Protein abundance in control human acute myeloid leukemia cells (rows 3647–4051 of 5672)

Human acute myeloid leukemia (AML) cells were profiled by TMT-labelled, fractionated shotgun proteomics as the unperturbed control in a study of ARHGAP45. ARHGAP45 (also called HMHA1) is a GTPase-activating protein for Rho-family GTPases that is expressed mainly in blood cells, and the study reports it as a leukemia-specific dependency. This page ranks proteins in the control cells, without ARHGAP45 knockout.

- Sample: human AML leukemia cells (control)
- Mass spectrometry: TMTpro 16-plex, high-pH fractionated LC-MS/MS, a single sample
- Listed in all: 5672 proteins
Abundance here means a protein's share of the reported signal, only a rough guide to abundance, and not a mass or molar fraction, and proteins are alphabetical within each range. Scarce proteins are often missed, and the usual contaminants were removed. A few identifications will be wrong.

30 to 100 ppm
Gene	Name
A8K1Z3	cDNA FLJ75002, highly similar to Homo sapiens, neural cell expressed,developmentally down-regulated gene 1
A8K2S7	Ubiquitin-associated domain-containing protein 2
A8K4K9	ER membrane protein complex subunit 2
A8K6Q5	Cyclin-H
A8K7Q1	Nucleobindin-1
A8K874	N-alpha-acetyltransferase 35, NatC auxiliary subunit
A8K900	Mitochondrial GTPase 1
ABCF3	ATP-binding cassette sub-family F member 3
ABHD16A	Phosphatidylserine lipase ABHD16A
ACSS1	Acetyl-coenzyme A synthetase
ACTR8	Actin-related protein 8
ADAM17	Disintegrin and metalloproteinase domain-containing protein 17
AIDA	AIDA protein
AK6	Adenylate kinase isoenzyme 6
AKAP17A	A-kinase anchor protein 17A
ANAPC7	Anaphase promoting complex subunit 7, isoform CRA_b
ANKMY2	Ankyrin repeat and MYND domain containing 2, isoform CRA_b
ANO6	Anoctamin
AP1S1	AP complex subunit sigma
ARHGAP27	Rho GTPase-activating protein 27
ARMC10	Armadillo repeat-containing protein 10
ARNT	Aryl hydrocarbon receptor nuclear translocator
ARPP19	cAMP-regulated phosphoprotein 19
ATAD3B	ATPase family AAA domain-containing protein 3B
ATG2A	Autophagy-related protein 2 homolog A
ATP2B1	Plasma membrane calcium-transporting ATPase 1
ATP5IF1	ATPase inhibitor, mitochondrial
ATP6V0A1	V-type proton ATPase 116 kDa subunit a 1
B3KM57	CCR4-NOT transcription complex subunit 7
B3KN09	cDNA FLJ13173 fis, clone NT2RP3003831, highly similar to Endonuclease G-like 1
B3KP18	cDNA FLJ30946 fis, clone FEBRA2007622, highly similar to RAD50-interacting protein 1
B3KPJ8	Lethal(3)malignant brain tumor-like protein 2
B3KRU1	cDNA FLJ34919 fis, clone NT2RP7002779, highly similar to Leucine-rich repeat-containing protein 8D
B3KY04	cDNA FLJ46506 fis, clone THYMU3030752, highly similar to BTB/POZ domain-containing protein KCTD12
B4DDK9	Alpha-1,6-mannosyl-glycoprotein 2-beta-N-acetylglucosaminyltransferase
B4DDM0	Ribosomal protein S6 kinase
B4DGE7	cDNA FLJ61235, weakly similar to WD repeat protein YBL104C
B4DHL1	cDNA FLJ56078, highly similar to Suppressor of hairy wing homolog 4
B4DKM6	Paraoxonase
B4DMV0	Brain-specific angiogenesis inhibitor 1-associated protein 2
B4DN59	CD44 antigen
B4DQM6	cDNA FLJ55563, highly similar to Homo sapiens G1 to S phase transition 2 (GSPT2), mRNA
B4DT57	cDNA FLJ61383, highly similar to Serine/threonine-protein kinase 24
B4DUF8	cDNA FLJ52165, highly similar to Ubiquitin-conjugating enzyme E2 J1
B4DZF1	cDNA FLJ56541, highly similar to Ubiquilin-2
BOLA2	BolA-like protein 2
C10orf2	C10orf2 protein
C14orf150	WD repeat-containing protein 89
C15orf40	Chromosome 15 open reading frame 40 isoform 1
C6orf139	Centromere protein Q
CALR	Calreticulin
CAMSAP1	Calmodulin-regulated spectrin-associated protein 1
CASP10	Caspase 10 apoptosis-related cysteine peptidase isoform 1
CBR4	3-oxoacyl-[acyl-carrier-protein] reductase
CCDC132	CCDC132 protein
CCDC134	Coiled-coil domain-containing protein 134
CCDC59	Thyroid transcription factor 1-associated protein 26
CCM2	Cerebral cavernous malformations 2 protein
CCNDBP1	Cyclin-D1-binding protein 1
CCNYL1	Cyclin-Y-like protein 1
CCPG1	Cell cycle progression 1, isoform CRA_a
CD109	CD109 antigen
CDKN2C	Cyclin-dependent kinase 4 inhibitor C
CENPM	Centromere protein M
CENPV	Centromere protein V
CEP135	Centrosomal protein of 135 kDa
CEP250	Centrosome-associated protein CEP250
CEP43	Centrosomal protein 43
CEP97	Centrosomal protein of 97 kDa
CFDP1	Craniofacial development protein 1
CHAC2	Glutathione-specific gamma-glutamylcyclotransferase 2
CHML	Rab proteins geranylgeranyltransferase component A 2
CHMP5	Charged multivesicular body protein 5
CIAO2A	Cytosolic iron-sulfur assembly component 2A
CISD2	CDGSH iron-sulfur domain-containing protein 2
CLSPN	Claspin homolog (Xenopus laevis)
CNPY4	Protein canopy homolog 4
COMMD10	COMM domain containing 10, isoform CRA_b
COPS7B	COP9 signalosome complex subunit 7b
COQ3	Ubiquinone biosynthesis O-methyltransferase, mitochondrial
COQ5	2-methoxy-6-polyprenyl-1,4-benzoquinol methylase, mitochondrial
COX19	Cytochrome c oxidase assembly protein COX19
COX4NB	COX4 neighbor, isoform CRA_a
COX5A	Cytochrome c oxidase subunit 5A, mitochondrial
CRBN	Protein cereblon
CREBBP	CREB-binding protein
CTH	Cystathionine gamma-lyase
CTNNA1	Catenin (Cadherin-associated protein), alpha 1, 102kDa, isoform CRA_b
CTSZ	Cathepsin X
CTTN	Cortactin, isoform CRA_c
CWF19L2	CWF19-like protein 2
CZIB	CXXC motif containing zinc binding protein
DDA1	DET1- and DDB1-associated protein 1
DHTKD1	2-oxoadipate dehydrogenase complex component E1
DHX34	Probable ATP-dependent RNA helicase DHX34
DICER1	Endoribonuclease Dicer
DKFZp667O1614	Solute carrier family 25 (Mitochondrial deoxynucleotide carrier), member 19, isoform CRA_a
DKFZP779L1558	Uncharacterized protein
DLGAP4	Disks large-associated protein 4
DNAJB6	DnaJ homolog subfamily B member 6
DNAJB9	DNAJB9 protein
DNAJC11	DnaJ homolog subfamily C member 11
DNAJC17	DnaJ homolog subfamily C member 17
DNMT3A	DNA (cytosine-5)-methyltransferase 3A
DOK2	Docking protein 2
DPH1	2-(3-amino-3-carboxypropyl)histidine synthase subunit 1
DPH2	2-(3-amino-3-carboxypropyl)histidine synthase subunit 2
DPY30	Protein dpy-30 homolog
DYRK1A	Dual-specificity kinase
E2F3	Transcription factor E2F3
E2F4	Transcription factor E2F4
EBNA1BP2	Probable rRNA-processing protein EBP2
EDC3	Enhancer of mRNA-decapping protein 3
EIF2AK4	eIF-2-alpha kinase GCN2
ELL	RNA polymerase II elongation factor ELL
EMC4	ER membrane protein complex subunit 4
EMSY	BRCA2-interacting transcriptional repressor EMSY
EPN1	Epsin-1
ERMP1	Endoplasmic reticulum metallopeptidase 1
ERO1B	ERO1-like protein beta
EXO1	Exonuclease 1
EXOSC2	Exosome complex component RRP4
EXTL2	Exostosin-like 2
F11R	Junctional adhesion molecule A
FADS2	Acyl-CoA 6-desaturase
FAM107B	Protein FAM107B
FAR2	Fatty acyl-CoA reductase
FBXO9	F-box only protein 9
FCHO1	F-BAR domain only protein 1
FCSK	L-fucose kinase
FIP1L1	Pre-mRNA 3'-end-processing factor FIP1
FKBP7	Peptidyl-prolyl cis-trans isomerase FKBP7
FTL	Ferritin
GAS6	Growth arrest-specific protein 6
GATB	Glutamyl-tRNA(Gln) amidotransferase subunit B, mitochondrial
GCSH	Glycine cleavage system H protein, mitochondrial
GINS1	DNA replication complex GINS protein PSF1
GIT1	ARF GTPase-activating protein GIT1
GIT2	ARF GTPase-activating protein GIT2
GLTP	Glycolipid transfer protein
GMPPA	Mannose-1-phosphate guanylyltransferase regulatory subunit alpha
GMPPB	Mannose-1-phosphate guanylyltransferase catalytic subunit beta
GNB4	Guanine nucleotide-binding protein subunit beta-4
GNPDA1	Glucosamine-6-phosphate deaminase 1
GNPNAT1	Glucosamine 6-phosphate N-acetyltransferase
GPD1L	Glycerol-3-phosphate dehydrogenase 1-like protein
GPD2	Glycerol-3-phosphate dehydrogenase, mitochondrial
GPR108	Protein GPR108
GPR183	G-protein coupled receptor 183
GPX7	Glutathione peroxidase 7
GSE1	Genetic suppressor element 1
GSK3A	Glycogen synthase kinase-3 alpha
GSK3B	Glycogen synthase kinase-3 beta
GTF2F1	General transcription factor IIF subunit 1
GTF3C2	General transcription factor 3C polypeptide 2
GTF3C5	General transcription factor 3C polypeptide 5
H3C15	Histone H3.2
HACD2	Very-long-chain (3R)-3-hydroxyacyl-CoA dehydratase 2
hCG_1776081	HCG1776081, isoform CRA_a
hCG_1994066	U4/U6.U5 small nuclear ribonucleoprotein 27 kDa protein
hCG_2002731	Protein pelota homolog
hCG_2004980	Isocitrate dehydrogenase
HDHD5	Haloacid dehalogenase-like hydrolase domain-containing 5
HEL97	Epididymis luminal protein 97
HELB	DNA helicase B
HLA-C	HLA class I histocompatibility antigen, C alpha chain
HMCES	Abasic site processing protein HMCES
HOMER1	Homer protein homolog 1
HTATIP2	Protein HTATIP2
IFT27	Intraflagellar transport protein 27 homolog
IRF2BP1	Interferon regulatory factor 2-binding protein 1
IRF5	Interferon regulatory factor 5, isoform CRA_a
JPT2	Jupiter microtubule associated homolog 2
KCTD15	BTB/POZ domain-containing protein KCTD15
KDM5A	Lysine-specific demethylase 5A
KGD4	Alpha-ketoglutarate dehydrogenase component 4
KHDC4	KH homology domain-containing protein 4
KIAA0930	Uncharacterized protein KIAA0930
KIAA2013	Uncharacterized protein KIAA2013
KIF20A	Kinesin-like protein KIF20A
KLHDC4	Kelch domain-containing protein 4
KNL1	Outer kinetochore KNL1 complex subunit KNL1
LAMP1	Lysosomal-associated membrane protein 1, isoform CRA_a
LDAH	Lipid droplet-associated hydrolase
LEMD2	LEM domain-containing protein 2
LGP1	Homolog of mouse LGP1, isoform CRA_a
LIN9	Protein lin-9 homolog
LOC151194	Similar to hepatocellular carcinoma-associated antigen HCA557b, isoform CRA_a
LPCAT3	Lysophospholipid acyltransferase 5
LPGAT1	Acyl-CoA:lysophosphatidylglycerol acyltransferase 1
LRIF1	Ligand-dependent nuclear receptor-interacting factor 1
LRRC20	Leucine-rich repeat-containing protein 20
LSM1	U6 snRNA-associated Sm-like protein LSm1
LYPLA1	Palmitoyl-protein hydrolase
LYSMD2	LysM and putative peptidoglycan-binding domain-containing protein 2
MAEA	E3 ubiquitin-protein transferase MAEA
MBD3	Methyl-CpG-binding domain protein 3
MBLAC2	Acyl-coenzyme A thioesterase MBLAC2
MCM3AP	Germinal-center associated nuclear protein
MCUR1	Mitochondrial calcium uniporter regulator 1
MED8	Mediator of RNA polymerase II transcription subunit 8
METTL17	Ribosome assembly protein METTL17, mitochondrial
MGST2	Microsomal glutathione S-transferase 2
MICALL1	MICAL-like protein 1
MICU1	Calcium uptake protein 1, mitochondrial
MICU2	Calcium uptake protein 2, mitochondrial
MIS18BP1	Mis18-binding protein 1
MITD1	MIT domain-containing protein 1
MLLT1	Protein ENL
MROH1	Maestro heat-like repeat-containing protein family member 1
MRPS15	Small ribosomal subunit protein uS15m
MRPS17	MRPS17 protein
MRPS18A	39S ribosomal protein S18a, mitochondrial
MRPS21	Small ribosomal subunit protein bS21m
MRPS34	28S ribosomal protein S34, mitochondrial
MTCH1	MTCH1 protein
MTF2	Metal-response element-binding transcription factor 2
MTFMT	Methionyl-tRNA formyltransferase, mitochondrial
MTIF3	Mitochondrial translational initiation factor 3, isoform CRA_a
MTRES1	Mitochondrial transcription rescue factor 1
MUL1	Mitochondrial ubiquitin ligase activator of NFKB 1
MYB	Transcriptional activator Myb
N4BP2L2	NEDD4-binding protein 2-like 2
Nbla03646	Delta(24)-sterol reductase
NCAM2	Neural cell adhesion molecule 2
NCAPH2	Condensin-2 complex subunit H2
NDUFAF2	NADH dehydrogenase [ubiquinone] 1 alpha subcomplex assembly factor 2
NDUFS6	NADH dehydrogenase [ubiquinone] iron-sulfur protein 6, mitochondrial
NECAP2	Adaptin ear-binding coat-associated protein 2
NEK7	Serine/threonine-protein kinase Nek7
NFATC2IP	NFATC2-interacting protein
NGDN	Neuroguidin
NMRAL1	NmrA-like family domain-containing protein 1
NOTCH1	Neurogenic locus notch homolog protein 1
NPM3	Nucleoplasmin-3
NPTN	Neuroplastin
NSA2	Ribosome biogenesis protein NSA2 homolog
NSUN6	tRNA (cytosine(72)-C(5))-methyltransferase NSUN6
NUBPL	Iron-sulfur cluster transfer protein NUBPL
NUDT15	Nucleotide triphosphate diphosphatase NUDT15
NUFIP1	FMR1-interacting protein NUFIP1
OAS2	2'-5'-oligoadenylate synthase 2
ODF2	Outer dense fiber of sperm tails 2, isoform CRA_f
OGFOD1	Prolyl 3-hydroxylase OGFOD1
ORC1L	Origin recognition complex subunit 1
OSBPL5	Oxysterol-binding protein-related protein 5
OTUD4	OTU domain-containing protein 4
OXSM	3-oxoacyl-[acyl-carrier-protein] synthase, mitochondrial
P15RS	Regulation of nuclear pre-mRNA domain-containing protein
PAAF1	Proteasomal ATPase-associated factor 1
PARG	Poly(ADP-ribose) glycohydrolase
PARP2	Poly [ADP-ribose] polymerase 2
PATL1	Protein PAT1 homolog 1
PAXIP1	PAX-interacting protein 1
PDLIM5	PDZ and LIM domain protein 5
PDSS2	All trans-polyprenyl-diphosphate synthase PDSS2
PEPD	Xaa-Pro dipeptidase
PGPEP1	Pyroglutamyl-peptidase 1
PHPT1	14 kDa phosphohistidine phosphatase
PIAS1	Protein inhibitor of activated STAT1
PIBF1	Progesterone-induced-blocking factor 1
PIGN	GPI ethanolamine phosphate transferase 1
PIGO	GPI ethanolamine phosphate transferase 3, catalytic subunit
PIK3CG	Phosphatidylinositol-4,5-bisphosphate 3-kinase
PLEKHF2	Pleckstrin homology domain-containing family F member 2
PLPBP	Pyridoxal phosphate homeostasis protein
PLSCR1	Phospholipid scramblase
PNISR	Arginine/serine-rich protein PNISR
PNPLA6	Patatin-like phospholipase domain-containing protein 6
POGLUT1	Protein O-glucosyltransferase 1
POGLUT2	Protein O-glucosyltransferase 2
POLE3	DNA polymerase epsilon subunit 3
POLG2	DNA polymerase subunit gamma-2, mitochondrial
POLR2H	DNA-directed RNA polymerases I, II, and III subunit RPABC3
POSTN	Periostin
PPCDC	Phosphopantothenoylcysteine decarboxylase
PPHLN1	Periphilin-1
PPIL1	Peptidyl-prolyl cis-trans isomerase-like 1
PPP1R27	Protein phosphatase 1 regulatory subunit 27
PRCP	Lysosomal Pro-X carboxypeptidase
PRKACG	cAMP-dependent protein kinase catalytic subunit gamma
PRKCI	Protein kinase C iota type
PRKRA	Interferon-inducible double-stranded RNA-dependent protein kinase activator A
PRPF38B	Pre-mRNA-splicing factor 38B
PRUNE1	Exopolyphosphatase PRUNE1
PTAR1	Protein prenyltransferase alpha subunit repeat-containing protein 1
PTN2	Tyrosine-protein phosphatase non-receptor type
PTP4A2	Protein tyrosine phosphatase type IVA 2
PTPN9	PTPN9 protein
PTPRA	Receptor-type tyrosine-protein phosphatase alpha
PYM1	Partner of Y14 and mago
Q53HJ4	DNA replication licensing factor MCM3
Q86YS2	Prothymosin alpha protein
Q8WYJ5	Protein kinase C inhibitor-2
RAB13	RAB13 protein
RAB5A	RAB5A, member RAS oncogene family, isoform CRA_a
RAB9A	RAB9A, member RAS oncogene family, isoform CRA_a
RALGAPB	Ral GTPase-activating protein subunit beta
RANBP3	Ran-binding protein 3
RBM45	RNA-binding protein 45
RCC1L	RCC1-like G exchanging factor-like protein
RDH14	Retinol dehydrogenase 14
REXO2	Oligoribonuclease, mitochondrial
REXO4	RNA exonuclease 4
RFWD2	Ring finger and WD repeat domain 2 isoform D
RILPL2	RILP-like protein 2
RMC1	Regulator of MON1-CCZ1 complex
RMI1	RecQ-mediated genome instability protein 1
RNF10	RING finger protein 10
RNF113A	E3 ubiquitin-protein ligase RNF113A
RNF114	E3 ubiquitin-protein ligase RNF114
RNF14	E3 ubiquitin-protein ligase RNF14
RPF1	Ribosome production factor 1
RPP14	Ribonuclease P protein subunit p14
RPP25	Ribonuclease P protein subunit p25
RPS19BP1	Active regulator of SIRT1
RRS1	Ribosome biogenesis regulatory protein homolog
RSF1	Remodeling and spacing factor 1
RWDD4	RWD domain containing 4A
S100A10	Protein S100-A10
S100A8	Protein S100-A8
SCARB2	Lysosome membrane protein 2
SDF4	45 kDa calcium-binding protein
SENP3-EIF4A1	SENP3-EIF4A1 readthrough (NMD candidate)
SIL1	Nucleotide exchange factor SIL1
SKA1	SKA complex subunit 1
SKA3	Spindle and kinetochore-associated protein 3
SKP2	S-phase kinase-associated protein 2 (P45), isoform CRA_c
SLC17A5	Solute carrier family 17 (Anion/sugar transporter), member 5, isoform CRA_a
SLC25A17	Peroxisomal membrane protein PMP34
SLC25A24	Mitochondrial adenyl nucleotide antiporter SLC25A24
SLC25A4	ADP/ATP translocase
SLC33A1	Acetyl-coenzyme A transporter 1
SLC38A10	Solute carrier family 38 member 10
SMAD2	Mothers against decapentaplegic homolog 2
SMAP2	Stromal membrane-associated protein 2
SMARCAL1	SWI/SNF-related matrix-associated actin-dependent regulator of chromatin subfamily A-like protein 1
SMNDC1	Survival of motor neuron-related-splicing factor 30
SMYD2	N-lysine methyltransferase SMYD2
SNX18	Sorting nexin-18
SP1	Transcription factor Sp1
SPATS2L	SPATS2-like protein
SPOUT1	28S rRNA (uridine-N(3))-methyltransferase
SRP14	Signal recognition particle 14 kDa protein
SSNA1	Sjogren's syndrome nuclear autoantigen 1, isoform CRA_a
ST7	Suppressor of tumorigenicity 7 protein
STAG1	Cohesin subunit SA-1
STAMBP	STAM-binding protein
STEAP3	STEAP family member 3, isoform CRA_b
SUMF2	Sulfatase modifying factor 2 isoform 2
SURF6	Surfeit locus protein 6
SVIL	Supervillin
SYNJ2BP	Synaptojanin-2-binding protein
SZRD1	SUZ RNA-binding domain-containing
TAF1	Transcription initiation factor TFIID subunit
TAF10	Transcription initiation factor TFIID subunit 10
TAF2	Transcription initiation factor TFIID subunit 2
TAF5L	TAF5-like RNA polymerase II p300/CBP-associated factor-associated factor 65 kDa subunit 5L
TAOK1	TAO kinase 1, isoform CRA_a
TBC1D2	TBC1 domain family member 2A
TBCB	Tubulin-folding cofactor B
TDP2	Tyrosyl-DNA phosphodiesterase 2
TDRD3	Tudor domain-containing protein 3
TFB1M	Dimethyladenosine transferase 1, mitochondrial
THEMIS2	Protein THEMIS2
TIMM17B	Mitochondrial import inner membrane translocase subunit Tim17-B
TIMM21	Mitochondrial import inner membrane translocase subunit Tim21
TMEM120A	Transmembrane protein 120A
TMEM205	Transmembrane protein 205
TOMM40L	Mitochondrial import receptor subunit TOM40B
TOX4	TOX high mobility group box family member 4
TP53RK	EKC/KEOPS complex subunit TP53RK
TRADD	Tumor necrosis factor receptor type 1-associated DEATH domain protein
TRAFD1	TRAF-type zinc finger domain-containing protein 1
TRAPPC10	Trafficking protein particle complex subunit 10
TRAPPC2L	Trafficking protein particle complex subunit 2-like protein
TRIM5	Tripartite motif-containing protein 5
TRIM65	E3 ubiquitin-protein ligase TRIM65
TTC19	Tetratricopeptide repeat domain 19, isoform CRA_a
TXLNG	Gamma-taxilin
UBE2H	Ubiquitin-conjugating enzyme E2 H
UBL4A	Ubiquitin-like protein 4A
UBXN4	UBX domain-containing protein 4
UFSP2	Ufm1-specific protease 2
UQCRH	Cytochrome b-c1 complex subunit 6, mitochondrial
UROD	Uroporphyrinogen decarboxylase
UROS	Uroporphyrinogen-III synthase
USP16	Ubiquitin carboxyl-terminal hydrolase 16
USP36	Ubiquitin carboxyl-terminal hydrolase 36
VAMP8	Vesicle-associated membrane protein 8
VAT1L	Synaptic vesicle membrane protein VAT-1 homolog-like
VPS26C	Vacuolar protein sorting-associated protein 26C
VPS37B	Vacuolar protein sorting-associated protein 37B
VPS4A	Vesicle-fusing ATPase
VPS51	Vacuolar protein sorting-associated protein 51 homolog
WARS1	Tryptophan--tRNA ligase, cytoplasmic
WASPIP	Wiskott-Aldrich syndrome protein interacting protein, isoform CRA_a
WDR45	WD repeat domain phosphoinositide-interacting protein 4
WIPI2	WD repeat domain phosphoinositide-interacting protein 2
XPO6	Exportin-6
YKT6	SNARE protein Ykt6
YTHDC1	YTH domain-containing protein 1
ZBTB7A	Zinc finger and BTB domain-containing protein 7A
ZC3H7B	Zinc finger CCCH domain-containing protein 7B
ZNF592	Zinc finger protein 592